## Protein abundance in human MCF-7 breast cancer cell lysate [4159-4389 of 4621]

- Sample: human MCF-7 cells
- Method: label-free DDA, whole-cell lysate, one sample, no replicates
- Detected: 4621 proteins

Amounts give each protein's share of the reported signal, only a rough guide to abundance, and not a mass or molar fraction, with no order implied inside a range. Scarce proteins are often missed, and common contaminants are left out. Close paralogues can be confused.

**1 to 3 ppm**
{"gene": "ABCC1", "name": "Multidrug resistance-associated protein 1"}
{"gene": "ABT1", "name": "Activator of basal transcription 1"}
{"gene": "ACAD10", "name": "Acyl-CoA dehydrogenase family member 10"}
{"gene": "ACBD6", "name": "Acyl-CoA-binding domain-containing protein 6"}
{"gene": "ACD", "name": "Adrenocortical dysplasia protein homolog"}
{"gene": "ADD3", "name": "Gamma-adducin"}
{"gene": "ADGRE5", "name": "Adhesion G protein-coupled receptor E5"}
{"gene": "AGAP3", "name": "Arf-GAP with GTPase, ANK repeat and PH domain-containing protein 3"}
{"gene": "AHCYL2", "name": "Adenosylhomocysteinase 3"}
{"gene": "AMFR", "name": "E3 ubiquitin-protein ligase AMFR"}
{"gene": "ANKMY2", "name": "Ankyrin repeat and MYND domain-containing protein 2"}
{"gene": "ARF3", "name": "ADP-ribosylation factor 3"}
{"gene": "ARFGEF2", "name": "Brefeldin A-inhibited guanine nucleotide-exchange protein 2"}
{"gene": "ARHGEF35", "name": "Rho guanine nucleotide exchange factor 35"}
{"gene": "ARHGEF6", "name": "Rho guanine nucleotide exchange factor 6"}
{"gene": "ARNT", "name": "Aryl hydrocarbon receptor nuclear translocator"}
{"gene": "ARRB2", "name": "Beta-arrestin-2"}
{"gene": "ASB6", "name": "Ankyrin repeat and SOCS box protein 6"}
{"gene": "ASXL2", "name": "Putative Polycomb group protein ASXL2"}
{"gene": "ATAD1", "name": "Outer mitochondrial transmembrane helix translocase"}
{"gene": "ATE1", "name": "Arginyl-tRNA--protein transferase 1"}
{"gene": "ATF7", "name": "Cyclic AMP-dependent transcription factor ATF-7"}
{"gene": "ATG9A", "name": "Autophagy-related protein 9A"}
{"gene": "ATXN1", "name": "Ataxin-1"}
{"gene": "BAIAP2L1", "name": "BAR/IMD domain-containing adapter protein 2-like 1"}
{"gene": "BARGIN", "name": "Bargin"}
{"gene": "BCL2L12", "name": "Bcl-2-like protein 12"}
{"gene": "BLOC1S5", "name": "Biogenesis of lysosome-related organelles complex 1 subunit 5"}
{"gene": "BORCS6", "name": "BLOC-1-related complex subunit 6"}
{"gene": "BORCS8", "name": "BLOC-1-related complex subunit 8"}
{"gene": "BPNT2", "name": "Golgi-resident adenosine 3',5'-bisphosphate 3'-phosphatase"}
{"gene": "C17orf75", "name": "Protein Njmu-R1"}
{"gene": "C1orf50", "name": "Uncharacterized protein C1orf50"}
{"gene": "C6orf120", "name": "UPF0669 protein C6orf120"}
{"gene": "CAPN2", "name": "Calpain-2 catalytic subunit"}
{"gene": "CARS2", "name": "Probable cysteine--tRNA ligase, mitochondrial"}
{"gene": "CCDC124", "name": "Coiled-coil domain-containing protein 124"}
{"gene": "CDC26", "name": "Anaphase-promoting complex subunit CDC26"}
{"gene": "CDC37L1", "name": "Hsp90 co-chaperone Cdc37-like 1"}
{"gene": "CDK12", "name": "Cyclin-dependent kinase 12"}
{"gene": "CEP170", "name": "Centrosomal protein of 170 kDa"}
{"gene": "CIAO2A", "name": "Cytosolic iron-sulfur assembly component 2A"}
{"gene": "CIAO3", "name": "Cytosolic iron-sulfur assembly component 3"}
{"gene": "CKS2", "name": "Cyclin-dependent kinases regulatory subunit 2"}
{"gene": "CLCC1", "name": "Chloride channel CLIC-like protein 1"}
{"gene": "CNN2", "name": "Calponin-2"}
{"gene": "COG2", "name": "Conserved oligomeric Golgi complex subunit 2"}
{"gene": "COG7", "name": "Conserved oligomeric Golgi complex subunit 7"}
{"gene": "CRAT", "name": "Carnitine O-acetyltransferase"}
{"gene": "CTH", "name": "Cystathionine gamma-lyase"}
{"gene": "CTU1", "name": "Cytoplasmic tRNA 2-thiolation protein 1"}
{"gene": "CYB5R4", "name": "Cytochrome b5 reductase 4"}
{"gene": "CYFIP2", "name": "Cytoplasmic FMR1-interacting protein 2"}
{"gene": "DCTD", "name": "Deoxycytidylate deaminase"}
{"gene": "DENND10P1", "name": "Putative DENN domain-containing protein 10 B"}
{"gene": "DEPTOR", "name": "DEP domain-containing mTOR-interacting protein"}
{"gene": "DHRS11", "name": "Dehydrogenase/reductase SDR family member 11"}
{"gene": "DHRS2", "name": "Dehydrogenase/reductase SDR family member 2, mitochondrial"}
{"gene": "DICER1", "name": "Endoribonuclease Dicer"}
{"gene": "DIS3L2", "name": "DIS3-like exonuclease 2"}
{"gene": "DTWD1", "name": "tRNA-uridine aminocarboxypropyltransferase 1"}
{"gene": "DUS3L", "name": "tRNA-dihydrouridine(47) synthase [NAD(P)(+)]-like"}
{"gene": "DUSP12", "name": "Dual specificity protein phosphatase 12"}
{"gene": "ECHDC1", "name": "Ethylmalonyl-CoA decarboxylase"}
{"gene": "ECSIT", "name": "Evolutionarily conserved signaling intermediate in Toll pathway, mitochondrial"}
{"gene": "ELP4", "name": "Elongator complex protein 4"}
{"gene": "EPHB3", "name": "Ephrin type-B receptor 3"}
{"gene": "ERCC5", "name": "DNA excision repair protein ERCC-5"}
{"gene": "ERGIC2", "name": "Endoplasmic reticulum-Golgi intermediate compartment protein 2"}
{"gene": "ESRP2", "name": "Epithelial splicing regulatory protein 2"}
{"gene": "EXOC6", "name": "Exocyst complex component 6"}
{"gene": "FANCD2", "name": "Fanconi anemia group D2 protein"}
{"gene": "FARP1", "name": "FERM, ARHGEF and pleckstrin domain-containing protein 1"}
{"gene": "FBXO3", "name": "F-box only protein 3"}
{"gene": "FBXO9", "name": "F-box only protein 9"}
{"gene": "FOXP1", "name": "Forkhead box protein P1"}
{"gene": "FOXP4", "name": "Forkhead box protein P4"}
{"gene": "FREM2", "name": "FRAS1-related extracellular matrix protein 2"}
{"gene": "FRMD8", "name": "FERM domain-containing protein 8"}
{"gene": "FRYL", "name": "Protein furry homolog-like"}
{"gene": "FTSJ1", "name": "tRNA (cytidine(32)/guanosine(34)-2'-O)-methyltransferase"}
{"gene": "GALC", "name": "Galactocerebrosidase"}
{"gene": "GALNT6", "name": "Polypeptide N-acetylgalactosaminyltransferase 6"}
{"gene": "GEMIN6", "name": "Gem-associated protein 6"}
{"gene": "GIT2", "name": "ARF GTPase-activating protein GIT2"}
{"gene": "GLE1", "name": "mRNA export factor GLE1"}
{"gene": "GNE", "name": "Bifunctional UDP-N-acetylglucosamine 2-epimerase/N-acetylmannosamine kinase"}
{"gene": "GPRIN1", "name": "G protein-regulated inducer of neurite outgrowth 1"}
{"gene": "GTF2E2", "name": "Transcription initiation factor IIE subunit beta"}
{"gene": "GTPBP3", "name": "5-taurinomethyluridine-[tRNA] synthase subunit GTPB3, mitochondrial"}
{"gene": "HGH1", "name": "Protein HGH1 homolog"}
{"gene": "HLCS", "name": "Biotin--protein ligase"}
{"gene": "HOMER3", "name": "Homer protein homolog 3"}
{"gene": "IHH", "name": "Indian hedgehog protein"}
{"gene": "IKBIP", "name": "Inhibitor of nuclear factor kappa-B kinase-interacting protein"}
{"gene": "INPP5A", "name": "Inositol polyphosphate-5-phosphatase A"}
{"gene": "INTS10", "name": "Integrator complex subunit 10"}
{"gene": "INTS6", "name": "Integrator complex subunit 6"}
{"gene": "IRGQ", "name": "Immunity-related GTPase family Q protein"}
{"gene": "ISG20", "name": "Interferon-stimulated gene 20 kDa protein"}
{"gene": "ITFG2", "name": "KICSTOR complex protein ITFG2"}
{"gene": "ITGA6", "name": "Integrin alpha-6"}
{"gene": "KBTBD4", "name": "Kelch repeat and BTB domain-containing protein 4"}
{"gene": "KDM5C", "name": "Lysine-specific demethylase 5C"}
{"gene": "KHDC4", "name": "KH homology domain-containing protein 4"}
{"gene": "KIAA1143", "name": "Uncharacterized protein KIAA1143"}
{"gene": "KIDINS220", "name": "Kinase D-interacting substrate of 220 kDa"}
{"gene": "KLF4", "name": "Krueppel-like factor 4"}
{"gene": "L1CAM", "name": "Neural cell adhesion molecule L1"}
{"gene": "LDAH", "name": "Lipid droplet-associated hydrolase"}
{"gene": "LDLR", "name": "Low-density lipoprotein receptor"}
{"gene": "LGALSL", "name": "Galectin-related protein"}
{"gene": "LRCH1", "name": "Leucine-rich repeat and calponin homology domain-containing protein 1"}
{"gene": "LRCH3", "name": "DISP complex protein LRCH3"}
{"gene": "MALSU1", "name": "Mitochondrial assembly of ribosomal large subunit protein 1"}
{"gene": "MAP2K3", "name": "Dual specificity mitogen-activated protein kinase kinase 3"}
{"gene": "MAP4K5", "name": "Mitogen-activated protein kinase kinase kinase kinase 5"}
{"gene": "MAP7", "name": "Ensconsin"}
{"gene": "MCL1", "name": "Induced myeloid leukemia cell differentiation protein Mcl-1"}
{"gene": "MED11", "name": "Mediator of RNA polymerase II transcription subunit 11"}
{"gene": "MED17", "name": "Mediator of RNA polymerase II transcription subunit 17"}
{"gene": "METTL17", "name": "Ribosome assembly protein METTL17, mitochondrial"}
{"gene": "MGA", "name": "MAX gene-associated protein"}
{"gene": "MIER1", "name": "Mesoderm induction early response protein 1"}
{"gene": "MIS18A", "name": "Protein Mis18-alpha"}
{"gene": "MKLN1", "name": "Muskelin"}
{"gene": "MORF4L2", "name": "Mortality factor 4-like protein 2"}
{"gene": "MTFR1", "name": "Mitochondrial fission regulator 1"}
{"gene": "MYO5B", "name": "Unconventional myosin-Vb"}
{"gene": "NCAPG2", "name": "Condensin-2 complex subunit G2"}
{"gene": "NCDN", "name": "Neurochondrin"}
{"gene": "NECTIN1", "name": "Nectin-1"}
{"gene": "NF2", "name": "Merlin"}
{"gene": "NFRKB", "name": "Nuclear factor related to kappa-B-binding protein"}
{"gene": "NFXL1", "name": "NF-X1-type zinc finger protein NFXL1"}
{"gene": "NHSL1", "name": "NHS-like protein 1"}
{"gene": "NOP53", "name": "Ribosome biogenesis protein NOP53"}
{"gene": "NRDE2", "name": "Nuclear exosome regulator NRDE2"}
{"gene": "NTAN1", "name": "Protein N-terminal asparagine amidohydrolase"}
{"gene": "NUDT16", "name": "U8 snoRNA-decapping enzyme"}
{"gene": "NUDT8", "name": "Mitochondrial coenzyme A diphosphatase NUDT8"}
{"gene": "OTULIN", "name": "Ubiquitin thioesterase otulin"}
{"gene": "PARP2", "name": "Poly [ADP-ribose] polymerase 2"}
{"gene": "PHF8", "name": "Histone lysine demethylase PHF8"}
{"gene": "PHKG2", "name": "Phosphorylase b kinase gamma catalytic chain, liver/testis isoform"}
{"gene": "PHRF1", "name": "PHD and RING finger domain-containing protein 1"}
{"gene": "PI4KB", "name": "Phosphatidylinositol 4-kinase beta"}
{"gene": "PITHD1", "name": "PITH domain-containing protein 1"}
{"gene": "PKP4", "name": "Plakophilin-4"}
{"gene": "PLCB4", "name": "1-phosphatidylinositol 4,5-bisphosphate phosphodiesterase beta-4"}
{"gene": "PLK1", "name": "Serine/threonine-protein kinase PLK1"}
{"gene": "PMS2CL", "name": "Protein PMS2CL"}
{"gene": "POLR1F", "name": "DNA-directed RNA polymerase I subunit RPA43"}
{"gene": "POLR1H", "name": "DNA-directed RNA polymerase I subunit RPA12"}
{"gene": "POLR2M", "name": "DNA-directed RNA polymerase II subunit GRINL1A"}
{"gene": "POLR3D", "name": "DNA-directed RNA polymerase III subunit RPC4"}
{"gene": "POP5", "name": "Ribonuclease P/MRP protein subunit POP5"}
{"gene": "PPM1D", "name": "Protein phosphatase 1D"}
{"gene": "PPOX", "name": "Protoporphyrinogen oxidase"}
{"gene": "PPP1CC", "name": "Serine/threonine-protein phosphatase PP1-gamma catalytic subunit"}
{"gene": "PPP2R5A", "name": "Serine/threonine-protein phosphatase 2A 56 kDa regulatory subunit alpha isoform"}
{"gene": "PRMT7", "name": "Protein arginine N-methyltransferase 7"}
{"gene": "PTBP2", "name": "Polypyrimidine tract-binding protein 2"}
{"gene": "PWWP2A", "name": "PWWP domain-containing protein 2A"}
{"gene": "RAB12", "name": "Ras-related protein Rab-12"}
{"gene": "RAB43", "name": "Ras-related protein Rab-43"}
{"gene": "RAB4B", "name": "Ras-related protein Rab-4B"}
{"gene": "RABGEF1", "name": "Rab5 GDP/GTP exchange factor"}
{"gene": "RABGGTB", "name": "Geranylgeranyl transferase type-2 subunit beta"}
{"gene": "RBM6", "name": "RNA-binding protein 6"}
{"gene": "RBSN", "name": "Rabenosyn-5"}
{"gene": "RDH14", "name": "Retinol dehydrogenase 14"}
{"gene": "RETREG2", "name": "Reticulophagy regulator 2"}
{"gene": "REXO2", "name": "Oligoribonuclease, mitochondrial"}
{"gene": "RFX1", "name": "MHC class II regulatory factor RFX1"}
{"gene": "RMI1", "name": "RecQ-mediated genome instability protein 1"}
{"gene": "RMND5A", "name": "E3 ubiquitin-protein transferase RMND5A"}
{"gene": "RNF14", "name": "E3 ubiquitin-protein ligase RNF14"}
{"gene": "SDK1", "name": "Protein sidekick-1"}
{"gene": "SETX", "name": "Probable helicase senataxin"}
{"gene": "SHKBP1", "name": "SH3KBP1-binding protein 1"}
{"gene": "SHOC2", "name": "Leucine-rich repeat protein SHOC-2"}
{"gene": "SIRT5", "name": "NAD-dependent protein deacylase sirtuin-5, mitochondrial"}
{"gene": "SLC25A32", "name": "Solute carrier family 25 member 32"}
{"gene": "SLC37A4", "name": "Glucose-6-phosphate exchanger SLC37A4"}
{"gene": "SLC7A6OS", "name": "Probable RNA polymerase II nuclear localization protein SLC7A6OS"}
{"gene": "SNX17", "name": "Sorting nexin-17"}
{"gene": "STARD7", "name": "StAR-related lipid transfer protein 7, mitochondrial"}
{"gene": "STIM1", "name": "Stromal interaction molecule 1"}
{"gene": "SZRD1", "name": "SUZ RNA-binding domain-containing"}
{"gene": "TAB1", "name": "TGF-beta-activated kinase 1 and MAP3K7-binding protein 1"}
{"gene": "TAF1", "name": "Transcription initiation factor TFIID subunit 1"}
{"gene": "TAOK1", "name": "Serine/threonine-protein kinase TAO1"}
{"gene": "TAP1", "name": "Antigen peptide transporter 1"}
{"gene": "TBC1D30", "name": "TBC1 domain family member 30"}
{"gene": "TCIRG1", "name": "V-type proton ATPase 116 kDa subunit a 3"}
{"gene": "TENT4B", "name": "Terminal nucleotidyltransferase 4B"}
{"gene": "TGFBRAP1", "name": "Transforming growth factor-beta receptor-associated protein 1"}
{"gene": "THAP11", "name": "THAP domain-containing protein 11"}
{"gene": "THEM4", "name": "Acyl-coenzyme A thioesterase THEM4"}
{"gene": "TIMM10B", "name": "Mitochondrial import inner membrane translocase subunit Tim10 B"}
{"gene": "TMEM11", "name": "Transmembrane protein 11, mitochondrial"}
{"gene": "TMX3", "name": "Protein disulfide-isomerase TMX3"}
{"gene": "TOE1", "name": "Target of EGR1 protein 1"}
{"gene": "TOP2A", "name": "DNA topoisomerase 2-alpha"}
{"gene": "TOP3A", "name": "DNA topoisomerase 3-alpha"}
{"gene": "TOPBP1", "name": "DNA topoisomerase 2-binding protein 1"}
{"gene": "TRMT11", "name": "tRNA (guanine(10)-N(2))-methyltransferase TRMT11"}
{"gene": "TSEN54", "name": "tRNA-splicing endonuclease subunit Sen54"}
{"gene": "TTC19", "name": "Tetratricopeptide repeat protein 19, mitochondrial"}
{"gene": "UCK1", "name": "Uridine-cytidine kinase 1"}
{"gene": "UNC119", "name": "Protein unc-119 homolog A"}
{"gene": "URB2", "name": "Unhealthy ribosome biogenesis protein 2 homolog"}
{"gene": "USP3", "name": "Ubiquitin carboxyl-terminal hydrolase 3"}
{"gene": "UTP11", "name": "Probable U3 small nucleolar RNA-associated protein 11"}
{"gene": "UTP6", "name": "U3 small nucleolar RNA-associated protein 6 homolog"}
{"gene": "UXS1", "name": "UDP-glucuronic acid decarboxylase 1"}
{"gene": "VGLL4", "name": "Transcription cofactor vestigial-like protein 4"}
{"gene": "WASHC2C", "name": "WASH complex subunit 2C"}
{"gene": "WDR89", "name": "WD repeat-containing protein 89"}
{"gene": "WNK1", "name": "Serine/threonine-protein kinase WNK1"}
{"gene": "XPA", "name": "DNA repair protein complementing XP-A cells"}
{"gene": "YEATS2", "name": "YEATS domain-containing protein 2"}
{"gene": "ZC3H13", "name": "Zinc finger CCCH domain-containing protein 13"}
{"gene": "ZC3H7B", "name": "Zinc finger CCCH domain-containing protein 7B"}
{"gene": "ZCCHC3", "name": "Zinc finger CCHC domain-containing protein 3"}
{"gene": "ZFHX3", "name": "Zinc finger homeobox protein 3"}
{"gene": "ZHX1", "name": "Zinc fingers and homeoboxes protein 1"}
{"gene": "ZNF281", "name": "Zinc finger protein 281"}
{"gene": "ZNHIT2", "name": "Zinc finger HIT domain-containing protein 2"}
{"gene": "ZNHIT3", "name": "Zinc finger HIT domain-containing protein 3"}